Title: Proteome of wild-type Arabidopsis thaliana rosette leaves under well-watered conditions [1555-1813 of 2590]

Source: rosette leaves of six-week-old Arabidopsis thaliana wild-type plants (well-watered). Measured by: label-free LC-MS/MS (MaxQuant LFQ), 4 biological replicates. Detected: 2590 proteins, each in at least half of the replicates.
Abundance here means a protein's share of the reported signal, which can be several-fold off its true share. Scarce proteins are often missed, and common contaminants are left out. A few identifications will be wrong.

* FAD6 Omega-6 fatty acid desaturase, chloroplastic; 40 ppm
* 4CLL7 4-coumarate--CoA ligase-like 7; 40 ppm
* At1g02475 Polyketide cyclase/dehydrase and lipid transport superfamily protein; 40 ppm, found in 2 of 4
* NOP5-2 Probable nucleolar protein 5-2; 40 ppm
* At3g48140 (thale cress) hypothetical protein; 40 ppm
* At5g12950 Proline-tRNA ligase (DUF1680); 40 ppm
* At3g15090 AT3g15090/K15M2_24; 40 ppm
* LOG8 Cytokinin riboside 5'-monophosphate phosphoribohydrolase LOG8; 40 ppm
* CAT1 Catalase-1; 40 ppm
* At5g48960 HAD-superfamily hydrolase, subfamily IG, 5'-nucleotidase; 40 ppm
* MSRB2 Peptide methionine sulfoxide reductase B2, chloroplastic; 40 ppm
* CATHB3 Cathepsin B-like protease 3; 40 ppm
* PPOX2 Protoporphyrinogen oxidase 2, chloroplastic/mitochondrial; 40 ppm
* MT-CYB Cytochrome b; 40 ppm, found in 3 of 4
* CJD1 Protein CHLOROPLAST J-LIKE DOMAIN 1, chloroplastic; 40 ppm
* OVA1 Methionine--tRNA ligase, chloroplastic/mitochondrial; 40 ppm
* PER31 Peroxidase 31; 40 ppm
* At3g01520 Universal stress protein A-like protein; 40 ppm
* GAMMACA1 Gamma carbonic anhydrase 1, mitochondrial; 40 ppm
* UGT78D2 Flavonol 3-O-glucosyltransferase; 39 ppm
* At1g67350 At1g67350; 39 ppm
* FOLD2 Bifunctional protein FolD 2; 39 ppm
* PMD2 Peroxisomal and mitochondrial division factor 2; 39 ppm
* At4g30310 FGGY carbohydrate kinase domain-containing protein; 39 ppm
* RH11 DEAD-box ATP-dependent RNA helicase 11; 39 ppm
* VIK Serine/threonine-protein kinase VIK; 39 ppm
* TIF4A-2 Eukaryotic initiation factor 4A-2; 39 ppm
* AGP31 Non-classical arabinogalactan protein 31; 39 ppm
* PXG3 Probable peroxygenase 3; 39 ppm
* At4g24780 Probable pectate lyase 18; 39 ppm, found in 3 of 4
* PPI1 Proton pump-interactor 1; 39 ppm
* BXL4 Beta-D-xylosidase 4; 39 ppm
* IF3-2 Translation initiation factor IF3-2, chloroplastic; 39 ppm
* PPH1 Protein phosphatase 2C 57; 39 ppm
* BFRUCT4 Acid beta-fructofuranosidase 4, vacuolar; 39 ppm
* FAMT Farnesoic acid carboxyl-O-methyltransferase; 39 ppm
* CYP26-2 Peptidyl-prolyl cis-trans isomerase CYP26-2, chloroplastic; 39 ppm
* ECR Very-long-chain enoyl-CoA reductase; 39 ppm
* XTH6 Probable xyloglucan endotransglucosylase/hydrolase protein 6; 39 ppm
* RAF1.1 Rubisco accumulation factor 1.1, chloroplastic; 39 ppm
* PAT Bifunctional aspartate aminotransferase and glutamate/aspartate-prephenate aminotransferase; 39 ppm
* At4g02340 soluble epoxide hydrolase; 39 ppm
* ABCE2 ABC transporter E family member 2; 39 ppm
* SOT18 Cytosolic sulfotransferase 18; 38 ppm
* GRXS12 Monothiol glutaredoxin-S12, chloroplastic; 38 ppm
* WAK1/WAK4 Wall-associated receptor kinase 1; 38 ppm
* At5g47840 Adenylate kinase 2, chloroplastic; 38 ppm
* RPS23B/RPS23A Small ribosomal subunit protein uS12y; 38 ppm
* SVR3 Putative elongation factor TypA-like SVR3, chloroplastic; 38 ppm
* RACK1B Small ribosomal subunit protein RACK1y; 38 ppm
* GRXS17 Monothiol glutaredoxin-S17; 38 ppm
* GATB Glutamyl-tRNA(Gln) amidotransferase subunit B, chloroplastic/mitochondrial; 38 ppm
* At4g28740 LOW PSII ACCUMULATION-like protein; 38 ppm
* At3g12050 Uncharacterized protein At3g12050; 38 ppm, found in 2 of 4
* RAF1.2 Rubisco accumulation factor 1.2, chloroplastic; 38 ppm
* At1g57770 FAD/NAD(P)-binding oxidoreductase family protein; 38 ppm
* XTH24 Xyloglucan endotransglucosylase/hydrolase protein 24; 38 ppm
* MUR1 GDP-mannose 4,6 dehydratase 2; 38 ppm
* At1g76010 Uncharacterized protein At1g76010; 38 ppm
* CUT1 3-ketoacyl-CoA synthase 6; 38 ppm
* PSL5 Probable glucan 1,3-alpha-glucosidase; 38 ppm
* CP12-2 Calvin cycle protein CP12-2, chloroplastic; 38 ppm, found in 2 of 4
* MSI4 WD-40 repeat-containing protein MSI4; 38 ppm
* PEX11C Peroxisomal membrane protein 11C; 37 ppm
* RPT4B/RPT4A 26S proteasome regulatory subunit S10B homolog B; 37 ppm
* CYP84A1 Cytochrome P450 84A1; 37 ppm
* ACCT2 Acetyl-CoA acetyltransferase 2; 37 ppm
* SCAMP3 Secretory carrier-associated membrane protein 3; 37 ppm
* TOL1 TOM1-like protein 1; 37 ppm
* PME61 Probable pectinesterase/pectinesterase inhibitor 61; 37 ppm
* MSBP2 Membrane steroid-binding protein 2; 37 ppm
* At3g59980 (thale cress) hypothetical protein; 37 ppm
* UAH Ureidoglycolate hydrolase; 37 ppm
* EMB2768 Tyrosine--tRNA ligase, chloroplastic/mitochondrial; 37 ppm
* At1g66130 NAD(P)-binding Rossmann-fold superfamily protein; 37 ppm
* AT3G07720.1; 37 ppm
* At1g10510 Emb2004; 37 ppm
* At4g18030 Probable methyltransferase PMT14; 37 ppm
* NHL3 NDR1/HIN1-like protein 3; 37 ppm, found in 3 of 4
* RPL5A Large ribosomal subunit protein uL18z; 37 ppm, found in 3 of 4
* SKP1A SKP1-like protein 1A; 37 ppm
* CLC2 Clathrin light chain 2; 37 ppm
* GPX2 Probable glutathione peroxidase 2; 37 ppm
* PAE12 Pectin acetylesterase 12; 37 ppm
* ndhM NAD(P)H-quinone oxidoreductase subunit M, chloroplastic; 36 ppm
* At5g19860 Uncharacterized protein; 36 ppm
* At3g12345 (thale cress) hypothetical protein; 36 ppm
* PUR5 Phosphoribosylformylglycinamidine cyclo-ligase, chloroplastic; 36 ppm
* SPP Stromal processing peptidase, chloroplastic; 36 ppm
* APP1 Aminopeptidase P1; 36 ppm, found in 3 of 4
* ABCI7 Protein ABCI7, chloroplastic; 36 ppm
* At5g01010 Uncharacterized protein At5g01010; 36 ppm
* At3g11780 MD-2-related lipid recognition domain-containing protein / ML domain-containing protein; 36 ppm
* At5g57330 glucose-6-phosphate 1-epimerase; 36 ppm
* At4g33760 Aspartate--tRNA ligase, chloroplastic/mitochondrial; 36 ppm, found in 3 of 4
* At5g45950 GDSL esterase/lipase At5g45950; 36 ppm
* RABF1 Ras-related protein RABF1; 36 ppm
* At3g16850 Pectin lyase-like superfamily protein; 35 ppm
* AP4M AP-4 complex subunit mu; 35 ppm
* AT4G17100.1; 35 ppm
* AT4G16060.1; 35 ppm
* At2g29340 Tropinone reductase homolog At2g29340; 35 ppm
* VHA-d2 V-type proton ATPase subunit d2; 35 ppm, found in 3 of 4
* GDH2 Glutamate dehydrogenase 2; 35 ppm
* At2g20690 Riboflavin synthase; 35 ppm, found in 3 of 4
* DHS1 Phospho-2-dehydro-3-deoxyheptonate aldolase 1, chloroplastic; 35 ppm
* CTPA2 Carboxyl-terminal-processing peptidase 2, chloroplastic; 35 ppm
* At4g01883 Coenzyme Q-binding protein COQ10 START domain-containing protein; 35 ppm
* At2g34160 Uncharacterized protein At2g34160; 35 ppm
* RABG3E Ras-related protein RABG3e; 35 ppm, found in 3 of 4
* GLP4 Germin-like protein subfamily 2 member 1; 35 ppm, found in 3 of 4
* CLO 110 kDa U5 small nuclear ribonucleoprotein component CLO; 34 ppm
* SGT1B Protein SGT1 homolog B; 34 ppm
* AT3G23700.1; 34 ppm
* PLGG1 Plastidal glycolate/glycerate translocator 1, chloroplastic; 34 ppm
* SEOA Protein SIEVE ELEMENT OCCLUSION A; 34 ppm
* PNSB5 Photosynthetic NDH subunit of subcomplex B 5, chloroplastic; 34 ppm
* CRK10 Cysteine-rich receptor-like protein kinase 10; 34 ppm
* AT1G36390.2; 34 ppm
* RPS31 Small ribosomal subunit protein bTHXc; 34 ppm
* At3g44330 Nicalin; 34 ppm
* GSTT1 Glutathione S-transferase T1; 34 ppm
* FKBP12 Peptidyl-prolyl cis-trans isomerase FKBP12; 34 ppm
* DDB1A DNA damage-binding protein 1a; 34 ppm
* IGPS Indole-3-glycerol phosphate synthase, chloroplastic; 33 ppm
* BGLU26 Beta-glucosidase 26, peroxisomal; 33 ppm
* rps18 Small ribosomal subunit protein bS18c; 33 ppm, found in 3 of 4
* GRF7 14-3-3-like protein GF14 nu; 33 ppm, found in 3 of 4
* DLD D-lactate dehydrogenase [cytochrome], mitochondrial; 33 ppm
* GER2/GER1 Putative GDP-L-fucose synthase 2; 33 ppm
* ABCI8 Iron-sulfur cluster assembly SufBD family protein ABCI8, chloroplastic; 33 ppm
* AT4G10060.1; 33 ppm
* BXL1 Beta-D-xylosidase 1; 33 ppm
* SKD1 Protein SUPPRESSOR OF K(+) TRANSPORT GROWTH DEFECT 1; 33 ppm
* NPF2.10 Protein NRT1/ PTR FAMILY 2.10; 33 ppm
* RTNLB3 Reticulon-like protein B3; 33 ppm
* At4g29590 S-adenosyl-L-methionine-dependent methyltransferases superfamily protein; 33 ppm
* DWF5 7-dehydrocholesterol reductase; 33 ppm, found in 3 of 4
* BGAL8 Beta-galactosidase 8; 33 ppm
* OEP37 Outer envelope pore protein 37, chloroplastic; 33 ppm
* VIP1/VIP2 Inositol hexakisphosphate and diphosphoinositol-pentakisphosphate kinase VIP1; 33 ppm
* PRP19B Pre-mRNA-processing factor 19 homolog 2; 33 ppm
* WHY1 Single-stranded DNA-binding protein WHY1, chloroplastic; 33 ppm
* PDIL1-3 Protein disulfide isomerase-like 1-3; 33 ppm
* RPL10C Large ribosomal subunit protein uL16x; 33 ppm
* At4g37550 Acetamidase/Formamidase family protein; 33 ppm
* TIF3D1 Eukaryotic translation initiation factor 3 subunit D; 33 ppm, found in 3 of 4
* At1g50380 Prolyl endopeptidase; 32 ppm
* SEC13A Protein transport protein SEC13 homolog A; 32 ppm
* KTI5 Kunitz trypsin inhibitor 5; 32 ppm
* HCAR 7-hydroxymethyl chlorophyll a reductase, chloroplastic; 32 ppm
* RPS6A Small ribosomal subunit protein eS6z; 32 ppm, found in 3 of 4
* RHM3 Trifunctional UDP-glucose 4,6-dehydratase/UDP-4-keto-6-deoxy-D-glucose 3,5-epimerase/UDP-4-keto-L-rhamnose-reductase RHM3; 32 ppm
* GDPDL1 Glycerophosphodiester phosphodiesterase GDPDL1; 32 ppm
* TRX5 Thioredoxin H5; 32 ppm
* At1g28140 F3H9.20 protein; 32 ppm, found in 3 of 4
* PDIL2-3 Protein disulfide-isomerase 2-3; 32 ppm
* GGR Heterodimeric geranylgeranyl pyrophosphate synthase small subunit, chloroplastic; 32 ppm, found in 3 of 4
* ASA2 Anthranilate synthase alpha subunit 2, chloroplastic; 32 ppm
* At1g20050 Probable 3-beta-hydroxysteroid-Delta(8),Delta(7)-isomerase; 32 ppm, found in 3 of 4
* LRR-RLK Probable leucine-rich repeat receptor-like serine/threonine-protein kinase At3g14840; 32 ppm, found in 3 of 4
* STR2 Thiosulfate/3-mercaptopyruvate sulfurtransferase 2; 32 ppm
* At1g75680 Endoglucanase 10; 32 ppm, found in 3 of 4
* At5g48480 Uncharacterized protein At5g48480; 32 ppm, found in 3 of 4
* SYT5 Synaptotagmin-5; 32 ppm
* At4g20830 Berberine bridge enzyme-like 19; 32 ppm
* At1g06650 1-aminocyclopropane-1-carboxylate oxidase homolog 3; 32 ppm
* RH12 DEAD-box ATP-dependent RNA helicase 12; 32 ppm
* PRF1 Profilin-1; 31 ppm
* VTE6 Protein VTE6, chloroplastic; 31 ppm, found in 3 of 4
* AT1G04530.1; 31 ppm
* CER2 Protein ECERIFERUM 2; 31 ppm
* FDH 3-ketoacyl-CoA synthase 10; 31 ppm
* RABA1A Ras-related protein RABA1a; 31 ppm
* NDB2 External alternative NAD(P)H-ubiquinone oxidoreductase B2, mitochondrial; 31 ppm
* GLX2-4 Probable hydroxyacylglutathione hydrolase 2, chloroplastic; 31 ppm, found in 3 of 4
* PTAC12 Protein PLASTID TRANSCRIPTIONALLY ACTIVE 12, chloroplastic; 31 ppm, found in 3 of 4
* PSA2 Protein PHOTOSYSTEM I ASSEMBLY 2, chloroplastic; 31 ppm
* At5g66090 Cell wall integrity/stress response component; 31 ppm
* At4g13200 Uncharacterized protein At4g13200, chloroplastic; 31 ppm
* EXLA1 Expansin-like A1; 31 ppm
* AVPL1/AVPL2 Pyrophosphate-energized membrane proton pump 2; 31 ppm
* At1g21080 At1g21080/T22I11_9; 31 ppm
* CLPD Chaperone protein ClpD, chloroplastic; 31 ppm
* PME44 Probable pectinesterase/pectinesterase inhibitor 44; 31 ppm
* OST1B Dolichyl-diphosphooligosaccharide--protein glycosyltransferase subunit 1B; 31 ppm, found in 3 of 4
* At1g56580 (thale cress) hypothetical protein; 30 ppm
* MAGO Protein mago nashi homolog; 30 ppm
* VAMP713 Vesicle-associated membrane protein 713; 30 ppm, found in 3 of 4
* CYS6 Cysteine proteinase inhibitor 6; 30 ppm
* HIPP26 Heavy metal-associated isoprenylated plant protein 26; 30 ppm, found in 2 of 4
* AP2M AP-2 complex subunit mu; 30 ppm
* XTH32 Probable xyloglucan endotransglucosylase/hydrolase protein 32; 30 ppm
* KIN10 SNF1-related protein kinase catalytic subunit alpha KIN10; 30 ppm, found in 2 of 4
* At5g46070 Uncharacterized protein At5g46070; 30 ppm
* IPP2 Isopentenyl-diphosphate Delta-isomerase II, chloroplastic; 30 ppm
* RPL14A Large ribosomal subunit protein eL14z; 30 ppm, found in 3 of 4
* MORF8 Multiple organellar RNA editing factor 8, chloroplastic/mitochondrial; 30 ppm
* At4g12830 AT4g12830/T20K18_180; 30 ppm
* ADNT1 Mitochondrial adenine nucleotide transporter ADNT1; 30 ppm
* APG3 Peptide chain release factor APG3, chloroplastic; 30 ppm
* FKBP15-1 Peptidyl-prolyl cis-trans isomerase FKBP15-1; 30 ppm
* FKBP18 Peptidyl-prolyl cis-trans isomerase FKBP18, chloroplastic; 30 ppm, found in 3 of 4
* SOT16 Cytosolic sulfotransferase 16; 30 ppm
* PCK1 Phosphoenolpyruvate carboxykinase (ATP) 1; 30 ppm
* ycf3 Photosystem I assembly protein Ycf3; 30 ppm, found in 2 of 4
* NAT6 Nucleobase-ascorbate transporter 6; 30 ppm
* At2g44310 (thale cress) hypothetical protein; 30 ppm
* At5g38980 At5g38980; 30 ppm
* AT2G04039.2; 30 ppm
* EXPA11 Expansin-A11; 30 ppm
* FRO1 NADH dehydrogenase [ubiquinone] iron-sulfur protein 4, mitochondrial; 30 ppm
* SMD3B/SMD3A Small nuclear ribonucleoprotein SmD3b; 30 ppm, found in 3 of 4
* PMI1 Protein PLASTID MOVEMENT IMPAIRED 1; 29 ppm
* RPS26C Small ribosomal subunit protein eS26x; 29 ppm
* At3g43540 Initiation factor 4F subunit (DUF1350); 29 ppm
* EIF2B Eukaryotic translation initiation factor 2 subunit beta; 29 ppm, found in 3 of 4
* ALB3 Inner membrane protein ALBINO3, chloroplastic; 29 ppm
* AT3G15690.1; 29 ppm, found in 3 of 4
* VLN4 Villin-4; 29 ppm
* At1g44820 At1g44820; 29 ppm
* MES10 Methylesterase 10; 29 ppm, found in 3 of 4
* At4g15545 Uncharacterized protein At4g15545; 29 ppm
* At5g55610 Isopentenyl-diphosphate delta-isomerase; 29 ppm, found in 3 of 4
* ndhJ NAD(P)H-quinone oxidoreductase subunit J, chloroplastic; 29 ppm, found in 3 of 4
* At3g47560 Alpha/beta-Hydrolases superfamily protein; 29 ppm
* OEP24B Outer envelope pore protein 24B, chloroplastic; 29 ppm
* KDSB 3-deoxy-manno-octulosonate cytidylyltransferase, mitochondrial; 28 ppm
* At1g68590/At5g15760 Small ribosomal subunit protein cS23z; 28 ppm, found in 3 of 4
* PUX10 Plant UBX domain-containing protein 10; 28 ppm
* ABCI6 ABC transporter I family member 6, chloroplastic; 28 ppm
* OEP64 Outer envelope protein 64, chloroplastic; 28 ppm
* GAE6 UDP-glucuronate 4-epimerase 6; 28 ppm
* MES3 Methylesterase 3; 28 ppm
* SEC10a Exocyst complex component SEC10a; 28 ppm
* XK1 D-ribulose kinase; 28 ppm
* At1g71480 Nuclear transport factor 2 (NTF2) family protein; 28 ppm
* At5g44500 Small nuclear ribonucleoprotein-associated protein; 28 ppm
* PYRD Riboflavin biosynthesis protein PYRD, chloroplastic; 28 ppm
* SSL12 Protein STRICTOSIDINE SYNTHASE-LIKE 12; 28 ppm
* IMPA4 Importin subunit alpha-4; 28 ppm
* PSA3 Photosystem I assembly factor PSA3, chloroplastic; 27 ppm
* INVE Alkaline/neutral invertase E, chloroplastic; 27 ppm
* At4g33625 At4g33625; 27 ppm
* BG3 Probable glucan endo-1,3-beta-glucosidase BG3; 27 ppm
* PHB1 Prohibitin-1, mitochondrial; 27 ppm, found in 3 of 4
* At3g57890 TBCC domain-containing protein 1; 27 ppm
* At2g33590 CRL1; 27 ppm
* At3g62530 Uncharacterized protein At3g62530; 27 ppm
* PIP1-5 Probable aquaporin PIP1-5; 27 ppm
* At1g18270 Ketose-bisphosphate aldolase class-II family protein; 27 ppm
* At4g36530 AT4G36530 protein; 27 ppm
* At5g13850 Nascent polypeptide-associated complex subunit alpha-like protein 3; 27 ppm
* STR16 Thiosulfate sulfurtransferase 16, chloroplastic; 27 ppm
* PSD3 Phosphatidylserine decarboxylase proenzyme 3; 27 ppm, found in 3 of 4
* APG GDSL esterase/lipase APG; 27 ppm
* CRRSP38 Cysteine-rich repeat secretory protein 38; 27 ppm
* SNF4 Sucrose nonfermenting 4-like protein; 27 ppm
* AT3G50590.1; 27 ppm